# Proteome of tibialis anterior muscle from 2-week-old wild-type mice [1-186 of 2979]

Tibialis anterior, a mainly fast-twitch hindlimb muscle, was taken from 2-week-old wild-type mice. These mice were control littermates in a study of a knock-in line carrying a gain-of-function pore mutation in ORAI1, the plasma membrane calcium channel that mediates store-operated calcium entry. At this age the muscle is still maturing after birth.

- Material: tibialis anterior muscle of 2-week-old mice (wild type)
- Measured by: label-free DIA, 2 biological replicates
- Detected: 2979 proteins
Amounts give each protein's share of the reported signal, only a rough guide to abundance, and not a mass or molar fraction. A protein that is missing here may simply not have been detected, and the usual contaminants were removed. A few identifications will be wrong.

| rank | symbol | accession | protein name | abundance (%) |
| --- | --- | --- | --- | --- |
| 1 | Acta1 | P68134 | Actin, alpha skeletal muscle | 8.6 |
| 2 | Ckm | P07310 | Creatine kinase M-type | 5.8 |
| 3 | Tpm2 | P58774 | Tropomyosin beta chain | 4.6 |
| 4 | Myh4 | Q5SX39 | Myosin-4 | 4.3 |
| 5 | Myl11 | P97457 | Myosin regulatory light chain 11 | 3 |
| 6 | Atp2a1 | Q8R429 | Sarcoplasmic/endoplasmic reticulum calcium ATPase 1 | 3 |
| 7 | Myl1 | P05977 | Myosin light chain 1/3, skeletal muscle isoform | 2.4 |
| 8 | Myh8 | P13542 | Myosin-8 | 2.2 |
| 9 | Gapdh | P16858 | Glyceraldehyde-3-phosphate dehydrogenase | 2 |
| 10 | Myh7 | Q91Z83 | Myosin-7 | 1.8 |
| 11 | Tpm1 | P58771 | Tropomyosin alpha-1 chain | 1.6 |
| 12 | Aldoa | P05064 | Fructose-bisphosphate aldolase A | 1.5 |
| 13 | Myh2 | G3UW82 | Myosin-2 | 1.5 |
| 14 | Pvalb | P32848 | Parvalbumin alpha | 1.4 |
| 15 | H4c1 | P62806 | Histone H4 | 1.3 |
| 16 | Atp5f1a | Q03265 | ATP synthase F(1) complex subunit alpha, mitochondrial | 1.2 |
| 17 | Tnnt3 | Q9QZ47 | Troponin T, fast skeletal muscle | 1.1 |
| 18 | Casq1 | O09165 | Calsequestrin-1 | 1.1 |
| 19 | Myh1 | Q5SX40 | Myosin-1 | 1.1 |
| 20 | Actn3 | O88990 | Alpha-actinin-3 | 0.95 |
| 21 | Eno3 | P21550 | Beta-enolase | 0.82 |
| 22 | Slc25a4 | P48962 | ADP/ATP translocase 1 | 0.77 |
| 23 | Pgam2 | O70250 | Phosphoglycerate mutase 2 | 0.74 |
| 24 | Atp5f1b | P56480 | ATP synthase F(1) complex catalytic subunit beta, mitochondrial | 0.73 |
| 25 | Mtco2 | P00405 | Cytochrome c oxidase subunit 2 | 0.72 |
| 26 | Pygm | Q9WUB3 | Glycogen phosphorylase, muscle form | 0.71 |
| 27 | H2ax | P27661 | Histone H2AX | 0.68 |
| 28 | Hbb-bs | A8DUK4 | Beta-globin | 0.67 |
| 29 | Ldha | P06151 | L-lactate dehydrogenase A chain | 0.63 |
| 30 | Tpi1 | P17751 | Triosephosphate isomerase | 0.62 |
| 31 | Tnni2 | P13412 | Troponin I, fast skeletal muscle | 0.59 |
| 32 | H2bc7/H2bc9/H2bc4/… | P10853 | Histone H2B type 1-F/J/L | 0.57 |
| 33 | Col1a1 | P11087 | Collagen alpha-1(I) chain | 0.54 |
| 34 | Alb | P07724 | Albumin | 0.52 |
| 35 | Mybpc2 | Q5XKE0 | Myosin-binding protein C, fast-type | 0.51 |
| 36 | Ak1 | Q9R0Y5 | Adenylate kinase isoenzyme 1 | 0.49 |
| 37 | Pkm | P52480 | Pyruvate kinase PKM | 0.46 |
| 38 | Mdh2 | P08249 | Malate dehydrogenase, mitochondrial | 0.42 |
| 39 | Srl | Q7TQ48 | Sarcalumenin | 0.42 |
| 40 | Actn2 | Q9JI91 | Alpha-actinin-2 | 0.37 |
| 41 | Ttn | A2ASS6 | Titin | 0.36 |
| 42 | Eef1a2 | P62631 | Elongation factor 1-alpha 2 | 0.36 |
| 43 | Hba | P01942 | Hemoglobin subunit alpha | 0.35 |
| 44 | Neb | A0A571BF58 | Nebulin | 0.34 |
| 45 | Mdh1 | P14152 | Malate dehydrogenase, cytoplasmic | 0.33 |
| 46 | Pgk1 | P09411 | Phosphoglycerate kinase 1 | 0.33 |
| 47 | Ldb3 | Q9JKS4 | LIM domain-binding protein 3 | 0.31 |
| 48 | Myoz1 | Q9JK37 | Myozenin-1 | 0.3 |
| 49 | Rps27a | P62983 | Ubiquitin-ribosomal protein eS31 fusion protein | 0.29 |
| 50 | Col1a2 | Q01149 | Collagen alpha-2(I) chain | 0.28 |
| 51 | Myom2 | Q14BI5 | Myomesin 2 | 0.27 |
| 52 | Rtn2 | O70622 | Reticulon-2 | 0.27 |
| 53 | Cs | Q9CZU6 | Citrate synthase, mitochondrial | 0.26 |
| 54 | Vdac1 | Q60932 | Non-selective voltage-gated ion channel VDAC1 | 0.25 |
| 55 | Pfkm | P47857 | ATP-dependent 6-phosphofructokinase, muscle type | 0.25 |
| 56 | Eno1 | P17182 | Alpha-enolase | 0.24 |
| 57 | H3-5/H3-3a | P02301 | Histone H3.3C | 0.23 |
| 58 | Myom1 | Q62234 | Myomesin-1 | 0.22 |
| 59 | Apobec2 | Q9WV35 | C->U-editing enzyme APOBEC-2 | 0.21 |
| 60 | Fabp3 | P11404 | Fatty acid-binding protein, heart | 0.21 |
| 61 | Mybpc1 | A0A571BEN1 | Myosin-binding protein C, slow-type | 0.21 |
| 62 | Ndufa4 | Q62425 | Cytochrome c oxidase subunit NDUFA4 | 0.21 |
| 63 | Got2 | P05202 | Aspartate aminotransferase, mitochondrial | 0.2 |
| 64 | Aco2 | Q99KI0 | Aconitate hydratase, mitochondrial | 0.2 |
| 65 | Gpd1 | P13707 | Glycerol-3-phosphate dehydrogenase [NAD(+)], cytoplasmic | 0.18 |
| 66 | Ckmt2 | Q6P8J7 | Creatine kinase S-type, mitochondrial | 0.18 |
| 67 | Atp5pb | Q9CQQ7 | ATP synthase peripheral stalk subunit b, mitochondrial | 0.18 |
| 68 | Cox6c | Q9CPQ1 | Cytochrome c oxidase subunit 6C | 0.17 |
| 69 | Pdlim5 | Q8CI51 | PDZ and LIM domain protein 5 | 0.17 |
| 70 | Atp5mf | P56135 | ATP synthase F(0) complex subunit f, mitochondrial | 0.17 |
| 71 | Tubb4b | P68372 | Tubulin beta-4B chain | 0.16 |
| 72 | Ndufs1 | Q91VD9 | NADH-ubiquinone oxidoreductase 75 kDa subunit, mitochondrial | 0.16 |
| 73 | Hspa8 | P63017 | Heat shock cognate 71 kDa protein | 0.16 |
| 74 | Slc25a3 | Q8VEM8 | Solute carrier family 25 member 3 | 0.15 |
| 75 | Cox6b1 | P56391 | Cytochrome c oxidase subunit 6B1 | 0.15 |
| 76 | Gpi | P06745 | Glucose-6-phosphate isomerase | 0.15 |
| 77 | Atp5po | Q9DB20 | ATP synthase peripheral stalk subunit OSCP, mitochondrial | 0.15 |
| 78 | Adss1 | P28650 | Adenylosuccinate synthetase isozyme 1 | 0.15 |
| 79 | H2ac4/H2ac6/H2ac7/… | C0HKE1 | Histone H2A type 1-B | 0.15 |
| 80 | Pgm1 | Q9D0F9 | Phosphoglucomutase-1 | 0.15 |
| 81 | Ywhae | P62259 | 14-3-3 protein epsilon | 0.15 |
| 82 | Cox4i1 | P19783 | Cytochrome c oxidase subunit 4 isoform 1, mitochondrial | 0.14 |
| 83 | Got1 | P05201 | Aspartate aminotransferase, cytoplasmic | 0.14 |
| 84 | Atp5f1c | Q91VR2 | ATP synthase F(1) complex subunit gamma, mitochondrial | 0.14 |
| 85 | Tnnc2 | P20801 | Troponin C, skeletal muscle | 0.14 |
| 86 | Pdlim7 | Q3TJD7 | PDZ and LIM domain protein 7 | 0.13 |
| 87 | Ppia | P17742 | Peptidyl-prolyl cis-trans isomerase A | 0.13 |
| 88 | Des | P31001 | Desmin | 0.13 |
| 89 | Hadha | Q8BMS1 | Trifunctional enzyme subunit alpha, mitochondrial | 0.13 |
| 90 | Nr1h5 | E9Q5A6 | Nuclear receptor subfamily 1, group H, member 5 | 0.13 |
| 91 | Actb/Actg1 | P60710 | Actin, cytoplasmic 1 | 0.12 |
| 92 | Etfa | Q99LC5 | Electron transfer flavoprotein subunit alpha, mitochondrial | 0.12 |
| 93 | H1-2 | P15864 | Histone H1.2 | 0.12 |
| 94 | Idh3a | Q9D6R2 | Isocitrate dehydrogenase [NAD] subunit alpha, mitochondrial | 0.12 |
| 95 | Park7 | Q99LX0 | Parkinson disease protein 7 homolog | 0.12 |
| 96 | Atp5pd | Q9DCX2 | ATP synthase peripheral stalk subunit d, mitochondrial | 0.12 |
| 97 | Klhl41 | A2AUC9 | Kelch-like protein 41 | 0.11 |
| 98 | Anxa6 | P14824 | Annexin A6 | 0.11 |
| 99 | Hadhb | Q99JY0 | Trifunctional enzyme subunit beta, mitochondrial | 0.11 |
| 100 | Dlst | Q9D2G2 | Dihydrolipoyllysine-residue succinyltransferase component of 2-oxoglutarate dehydrogenase complex, mitochondrial | 0.11 |
| 101 | Vim | P20152 | Vimentin | 0.11 |
| 102 | Dlat | Q8BMF4 | Dihydrolipoyllysine-residue acetyltransferase component of pyruvate dehydrogenase complex, mitochondrial | 0.11 |
| 103 | Ndufa13 | Q9ERS2 | NADH dehydrogenase [ubiquinone] 1 alpha subcomplex subunit 13 | 0.11 |
| 104 | Pdha1 | P35486 | Pyruvate dehydrogenase E1 component subunit alpha, somatic form, mitochondrial | 0.11 |
| 105 | Nipsnap2 | O55126 | Protein NipSnap homolog 2 | 0.1 |
| 106 | Ryr1 | E9PZQ0 | Ryanodine receptor 1 | 0.1 |
| 107 | Uqcrc1 | Q9CZ13 | Cytochrome b-c1 complex subunit 1, mitochondrial | 0.1 |
| 108 | Uqcrc2 | Q9DB77 | Cytochrome b-c1 complex subunit 2, mitochondrial | 0.1 |
| 109 | Acsl1 | P41216 | Long-chain-fatty-acid--CoA ligase 1 | 0.1 |
| 110 | Pdhb | Q9D051 | Pyruvate dehydrogenase E1 component subunit beta, mitochondrial | 0.1 |
| 111 | Uqcrfs1 | Q9CR68 | Cytochrome b-c1 complex subunit Rieske, mitochondrial | 0.1 |
| 112 | Atp1a2 | Q6PIE5 | Sodium/potassium-transporting ATPase subunit alpha-2 | 0.1 |
| 113 | Acadl | P51174 | Long-chain specific acyl-CoA dehydrogenase, mitochondrial | 0.1 |
| 114 | Ca3 | P16015 | Carbonic anhydrase 3 | 0.099 |
| 115 | Immt | Q8CAQ8 | MICOS complex subunit Mic60 | 0.097 |
| 116 | Fhl1 | P97447 | Four and a half LIM domains protein 1 | 0.095 |
| 117 | Tuba4a | P68368 | Tubulin alpha-4A chain | 0.094 |
| 118 | H1-4 | P43274 | Histone H1.4 | 0.094 |
| 119 | Ndufs3 | Q9DCT2 | NADH dehydrogenase [ubiquinone] iron-sulfur protein 3, mitochondrial | 0.093 |
| 120 | Atp5f1e | P56382 | ATP synthase F(1) complex subunit epsilon, mitochondrial | 0.092 |
| 121 | Fabp4 | P04117 | Fatty acid-binding protein, adipocyte | 0.09 |
| 122 | Ndrg2 | Q9QYG0 | Protein NDRG2 | 0.089 |
| 123 | Mybph | P70402 | Myosin-binding protein H | 0.089 |
| 124 | Sucla2 | Q9Z2I9 | Succinate--CoA ligase [ADP-forming] subunit beta, mitochondrial | 0.088 |
| 125 | Rab1a | P62821 | Ras-related protein Rab-1A | 0.088 |
| 126 | Flnc | Q8VHX6 | Filamin-C | 0.087 |
| 127 | Vdac2 | Q60930 | Non-selective voltage-gated ion channel VDAC2 | 0.085 |
| 128 | Acaa2 | Q8BWT1 | 3-ketoacyl-CoA thiolase, mitochondrial | 0.084 |
| 129 | Cfl2 | P45591 | Cofilin-2 | 0.084 |
| 130 | Eif4a2 | P10630 | Eukaryotic initiation factor 4A-II | 0.082 |
| 131 | Hsp90ab1 | P11499 | Heat shock protein HSP 90-beta | 0.082 |
| 132 | Acadvl | P50544 | Very long-chain specific acyl-CoA dehydrogenase, mitochondrial | 0.082 |
| 133 | Tmem38a | Q3TMP8 | Trimeric intracellular cation channel type A | 0.081 |
| 134 | Nme2 | Q01768 | Nucleoside diphosphate kinase B | 0.081 |
| 135 | Sdhb | Q9CQA3 | Succinate dehydrogenase [ubiquinone] iron-sulfur subunit, mitochondrial | 0.081 |
| 136 | Cyc1 | Q9D0M3 | Cytochrome c1, heme protein, mitochondrial | 0.079 |
| 137 | Ndufs2 | Q91WD5 | NADH dehydrogenase [ubiquinone] iron-sulfur protein 2, mitochondrial | 0.078 |
| 138 | Fmod | P50608 | Fibromodulin | 0.078 |
| 139 | Vdac3 | Q60931 | Non-selective voltage-gated ion channel VDAC3 | 0.076 |
| 140 | Ogdh | Q60597 | 2-oxoglutarate dehydrogenase complex component E1 | 0.076 |
| 141 | Agl | F8VPN4 | 4-alpha-glucanotransferase | 0.075 |
| 142 | Akr1b1 | P45376 | Aldo-keto reductase family 1 member B1 | 0.075 |
| 143 | Etfb | Q9DCW4 | Electron transfer flavoprotein subunit beta | 0.074 |
| 144 | Tuba1a | P68369 | Tubulin alpha-1A chain | 0.073 |
| 145 | Eef1a1 | P10126 | Elongation factor 1-alpha 1 | 0.072 |
| 146 | Rpl27a | P14115 | Large ribosomal subunit protein uL15 | 0.071 |
| 147 | Ndufb10 | Q9DCS9 | NADH dehydrogenase [ubiquinone] 1 beta subcomplex subunit 10 | 0.069 |
| 148 | Uqcrb | Q9D855 | Cytochrome b-c1 complex subunit 7 | 0.069 |
| 149 | Ampd1 | Q3V1D3 | AMP deaminase 1 | 0.069 |
| 150 | Slc25a12 | Q8BH59 | Electrogenic aspartate/glutamate antiporter SLC25A12, mitochondrial | 0.068 |
| 151 | Acadm | P45952 | Medium-chain specific acyl-CoA dehydrogenase, mitochondrial | 0.068 |
| 152 | Idh2 | P54071 | Isocitrate dehydrogenase [NADP], mitochondrial | 0.068 |
| 153 | Slc25a11 | Q9CR62 | Mitochondrial 2-oxoglutarate/malate carrier protein | 0.068 |
| 154 | Idh3b | Q91VA7 | Isocitrate dehydrogenase | 0.067 |
| 155 | Fh | P97807 | Fumarate hydratase, mitochondrial | 0.066 |
| 156 | Plec | Q9QXS1 | Plectin | 0.066 |
| 157 | Trim72 | Q1XH17 | Tripartite motif-containing protein 72 | 0.065 |
| 158 | Eef2 | P58252 | Elongation factor 2 | 0.065 |
| 159 | Sec23a | Q01405 | Protein transport protein Sec23A | 0.064 |
| 160 | Aifm1 | Q9Z0X1 | Apoptosis-inducing factor 1, mitochondrial | 0.063 |
| 161 | Arhgdia | Q99PT1 | Rho GDP-dissociation inhibitor 1 | 0.061 |
| 162 | Ndufs8 | Q8K3J1 | NADH dehydrogenase [ubiquinone] iron-sulfur protein 8, mitochondrial | 0.061 |
| 163 | Ndufa9 | Q9DC69 | NADH dehydrogenase [ubiquinone] 1 alpha subcomplex subunit 9, mitochondrial | 0.06 |
| 164 | Cep131 | Q62036 | Centrosomal protein of 131 kDa | 0.06 |
| 165 | Ndufv1 | Q91YT0 | NADH dehydrogenase [ubiquinone] flavoprotein 1, mitochondrial | 0.06 |
| 166 | Cycs | P62897 | Cytochrome c, somatic | 0.06 |
| 167 | Suclg1 | Q9WUM5 | Succinate--CoA ligase [ADP/GDP-forming] subunit alpha, mitochondrial | 0.06 |
| 168 | Atp5mj | P56379 | ATP synthase F(0) complex subunit j, mitochondrial | 0.06 |
| 169 | Serpina1d | Q00897 | Alpha-1-antitrypsin 1-4 | 0.059 |
| 170 | Rps18 | P62270 | Small ribosomal subunit protein uS13 | 0.059 |
| 171 | Ndufa10 | Q99LC3 | NADH dehydrogenase [ubiquinone] 1 alpha subcomplex subunit 10, mitochondrial | 0.058 |
| 172 | Ndufs7 | Q9DC70 | NADH dehydrogenase [ubiquinone] iron-sulfur protein 7, mitochondrial | 0.058 |
| 173 | Casq2 | O09161 | Calsequestrin-2 | 0.058 |
| 174 | Atp5me | Q06185 | ATP synthase F(0) complex subunit e, mitochondrial | 0.058 |
| 175 | Myl3 | P09542 | Myosin light chain 3 | 0.058 |
| 176 | Anxa2 | P07356 | Annexin A2 | 0.058 |
| 177 | Ndufb6 | Q3UIU2 | NADH dehydrogenase [ubiquinone] 1 beta subcomplex subunit 6 | 0.057 |
| 178 | Rpl14 | Q9CR57 | Large ribosomal subunit protein eL14 | 0.057 |
| 179 | Sdha | Q8K2B3 | Succinate dehydrogenase [ubiquinone] flavoprotein subunit, mitochondrial | 0.057 |
| 180 | Pebp1 | P70296 | Phosphatidylethanolamine-binding protein 1 | 0.057 |
| 181 | Ndufs4 | Q9CXZ1 | NADH dehydrogenase [ubiquinone] iron-sulfur protein 4, mitochondrial | 0.057 |
| 182 | Eci1 | P42125 | Enoyl-CoA delta isomerase 1, mitochondrial | 0.056 |
| 183 | Myot | Q9JIF9 | Myotilin | 0.055 |
| 184 | Sypl2 | O89104 | Synaptophysin-like protein 2 | 0.055 |
| 185 | Ugp2 | Q91ZJ5 | UTP--glucose-1-phosphate uridylyltransferase | 0.054 |
| 186 | Prdx1 | P35700 | Peroxiredoxin-1 | 0.053 |

Sarcomeric proteins, creatine kinase, SERCA1 and glycolytic enzymes dominate the list, as expected for fast skeletal muscle. The perinatal myosin heavy chain Myh8 ranks high alongside adult fast isoforms, in keeping with muscle that is still developing. Haemoglobin, albumin and type I collagen are also prominent, reflecting blood and connective tissue within the dissected muscle.